Rhodotorula toruloides RHTO_05838 – Aldehyde dehydrogenase (NAD)

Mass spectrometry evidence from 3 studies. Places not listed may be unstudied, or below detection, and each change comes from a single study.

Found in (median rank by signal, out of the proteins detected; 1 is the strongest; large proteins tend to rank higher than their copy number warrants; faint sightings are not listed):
cultured cells	no. 280 of 2800 (3 studies, 120 to 280)

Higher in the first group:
Rhodotorula toruloides CBS 14 cells grown in batch bioreactor cultures under nitrogen limitation; xylose vs glucose as sole carbon source: 3.3× (n=3)
Rhodotorula toruloides cells grown on xylose in batch bioreactors; 120 h stationary phase vs 48 h exponential phase: 1.8× (n=3)
Rhodotorula toruloides cells grown on xylose in batch bioreactors; 168 h late stationary phase vs 48 h exponential phase: 2.2× (n=3)
Rhodotorula toruloides CCT 7815 cells grown in batch bioreactors in chemically defined mineral medium; xylose vs glucose as carbon source, exponential phase: 4.8× (n=2)

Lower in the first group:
Rhodotorula toruloides cells grown on xylose in batch bioreactors; adapted strain with 20 mmol/L H2O2 (171 h) vs parental strain without H2O2 (168 h), both in late stationary phase: 2.3× (n=3)